Metabolite changes in human K562 cells treated with the SHMT inhibitor SHIN1

K562 erythroleukemia cells in 2000 nM folic acid were treated for 48 hours with 1.25 µM SHIN1 or vehicle. SHIN1 inhibits cytosolic and mitochondrial serine hydroxymethyltransferase (SHMT1/2). These enzymes convert serine to glycine and supply most one-carbon units to the folate pool.

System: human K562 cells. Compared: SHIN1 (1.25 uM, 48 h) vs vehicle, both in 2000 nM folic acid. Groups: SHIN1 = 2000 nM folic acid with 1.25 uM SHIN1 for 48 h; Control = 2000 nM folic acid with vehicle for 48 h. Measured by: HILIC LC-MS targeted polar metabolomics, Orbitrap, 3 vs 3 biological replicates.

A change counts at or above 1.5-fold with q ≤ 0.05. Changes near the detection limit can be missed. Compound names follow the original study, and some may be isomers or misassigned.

Of 106 compounds compared, 26 were higher and 36 lower in “SHIN1” than in “Control”.

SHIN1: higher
Name	Fold change	Replicates agreeing	q
Glycineamide ribonucleotide	15-fold	3/3	9e-09
Phosphoethanolamine	9.3-fold	3/3	2e-07
PRPP	7.3-fold	3/3	2e-07
Serine	6.7-fold	3/3	3e-07
AICAR	6.5-fold	3/3	9e-09
Ribose 1-phosphate	6.4-fold	3/3	2e-07
CMP	4.6-fold	3/3	0.003
Cystine	4.4-fold	3/3	0.0005
Alanine	4.3-fold	3/3	1e-05
GABA	3.8-fold	3/3	2e-07
CDP-choline	3.7-fold	3/3	3e-06
Betaine	3.3-fold	3/3	4e-07
Glucose	3-fold	3/3	5e-05
Lysine	3-fold	3/3	3e-06
Creatine	2.9-fold	3/3	2e-07
Aspartic acid	2.5-fold	3/3	6e-07
Histidine	2.4-fold	3/3	4e-07
Cysteic acid	2.1-fold	3/3	0.0002
Ornithine	1.9-fold	3/3	4e-05
Taurine	1.7-fold	3/3	9e-05
Phosphocreatine	1.7-fold	3/3	6e-05
N-Acetylaspartic acid	1.6-fold	3/3	0.0003
cis-Aconitic acid	1.6-fold	3/3	0.0001
Threonine	1.5-fold	3/3	4e-06
Phenylalanine	1.5-fold	3/3	9e-05

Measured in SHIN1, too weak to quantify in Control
Molecule	Replicates detected
dUMP	3/3

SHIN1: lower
Metabolite	Fold change	Replicates agreeing	q
Choline	49-fold	2/2	3e-06
Glycerophosphocholine	7.8-fold	3/3	9e-09
Dihydroxyacetone phosphate	5-fold	3/3	6e-06
dATP	4.6-fold	3/3	1e-05
Orotic acid	4-fold	3/3	4e-07
6-Phosphogluconic acid	3.3-fold	3/3	4e-07
Glycerol 3-phosphate	3-fold	3/3	1e-06
N-Acetylglutamic acid	2.9-fold	3/3	3e-06
ATP	2.7-fold	3/3	9e-05
Cystathionine	2.5-fold	3/3	7e-06
GTP	2.5-fold	3/3	0.0001
5'-Methylthioadenosine	2.3-fold	3/3	1e-06
Fumaric acid	2.3-fold	3/3	1e-05
ADP	2.2-fold	3/3	9e-05
GDP	2.2-fold	3/3	4e-06
Carbamoylaspartic acid	2.2-fold	3/3	1e-05
UDP-N-acetylglucosamine	2.1-fold	3/3	4e-07
Malic acid	2.1-fold	3/3	1e-06
Succinic acid	2.1-fold	3/3	2e-06
N-Formylmethionine	2-fold	3/3	4e-05
CAR 4:0	2-fold	3/3	4e-06
Phosphoenolpyruvic acid	1.9-fold	3/3	1e-05
2,3-Bisphosphoglyceric acid	1.9-fold	3/3	2e-05
Acetyl-CoA	1.8-fold	3/3	4e-05
Phosphocholine	1.8-fold	3/3	1e-06
Sedoheptulose 7-phosphate	1.8-fold	3/3	3e-05
IMP	1.7-fold	3/3	4e-05
Glycine	1.7-fold	3/3	0.0002
3-Phosphoglyceric acid	1.7-fold	3/3	1e-05
CTP	1.6-fold	3/3	0.003
AMP	1.6-fold	3/3	3e-05
N-Acetylphenylalanine	1.6-fold	3/3	0.001
Succinyl-CoA	1.6-fold	3/3	0.01
3-Methyl-2-oxopentanoic acid	1.6-fold	3/3	0.004
Fructose 6-phosphate or Glucose 1-phosphate	1.6-fold	3/3	3e-05
NAD+	1.5-fold	3/3	1e-05

Serine rises and glycine falls, as expected when SHMT is blocked. The purine precursors glycineamide ribonucleotide, AICAR and PRPP accumulate while ATP, GTP and dATP fall, pointing to starved folate-dependent purine synthesis. Choline drops sharply while betaine rises, suggesting altered choline handling, though the reason is not clear from these data.